## RMDN1 – Regulator of microtubule dynamics protein 1, Bos taurus

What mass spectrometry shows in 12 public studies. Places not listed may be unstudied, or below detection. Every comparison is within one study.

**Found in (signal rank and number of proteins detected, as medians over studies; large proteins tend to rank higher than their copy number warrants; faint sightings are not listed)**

  granulosa cells	#880 of 4100 (1 study)
  kidney	#1900 of 5200 (1 study)
  sperm	#1100 of 1700 (3 studies, 260 to 1300)
  blastocyst	#1400 of 2200 (2 studies, 1200 to 1600)
  arcuate nucleus	#2100 of 4300 (1 study)
  testis	#2100 of 4400 (1 study)
  MDBK cells	#1800 of 3100 (1 study)
  MDBK cells (Bos taurus with Caprine alphaherpesvirus 1)	#1800 of 3100 (1 study)
  anterior pituitary	#2200 of 3800 (1 study)
  myoblasts	#2800 of 4800 (1 study)